# UBC9 – SUMO-conjugating enzyme UBC9 in Saccharomyces cerevisiae

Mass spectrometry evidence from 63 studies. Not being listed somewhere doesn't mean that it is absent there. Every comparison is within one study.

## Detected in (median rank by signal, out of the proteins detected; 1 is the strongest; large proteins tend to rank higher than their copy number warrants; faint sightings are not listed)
- colonies; rank 960 of 2500 (1 study)
- cultured cells; rank 1400 of 3400 (59 studies, middle half 1100 to 1700)

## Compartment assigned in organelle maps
- nucleus; yeast cells

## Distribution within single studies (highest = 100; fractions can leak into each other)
- fractions of cultured cells: 30 kDa filter retentate 100, 50 kDa filter retentate 36, 100 kDa filter retentate 6

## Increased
- desiccated and rehydrated soluble fraction vs total lysate, in clarified lysate of Saccharomyces cerevisiae BY4742 cells from log-phase culture: 1.8x (n=3)

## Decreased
- tunicamycin (4 h) vs untreated, in wild-type Saccharomyces cerevisiae cells grown in SCD medium: 1.6x (n=4)
- prior heat shock vs no heat shock, 1 h glucose starvation with antimycin A, in haploid Saccharomyces cerevisiae cells grown in SCD medium: 1.5x (n=4)

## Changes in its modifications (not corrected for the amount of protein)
- S2 phosphorylation (P50623): nitrogen starvation vs exponential growth, wild type, in Saccharomyces cerevisiae wild-type cells grown in synthetic dextrose complete medium: 2.9x lower (n=6)
- S3 phosphorylation (P50623): rapamycin for 1 h vs untreated, in npr1 deletion cells, in Saccharomyces cerevisiae cells grown in synthetic dextrose complete medium: 1.7x lower (n=3)